## Chlorocebus sabaeus PTPN1 – Tyrosine-protein phosphatase non-receptor type

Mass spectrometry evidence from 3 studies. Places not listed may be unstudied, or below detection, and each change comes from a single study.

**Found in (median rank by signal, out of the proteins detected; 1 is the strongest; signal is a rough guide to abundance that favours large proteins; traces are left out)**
  COS-7 cells	no. 1100 of 7900 (1 study)
  Vero E6 cells	no. 2100 of 6100 (1 study)
  Vero E6 cells (Chlorocebus sabaeus with Severe acute respiratory syndrome coronavirus 2)	no. 2500 of 5300 (2 studies, 2000 to 3100)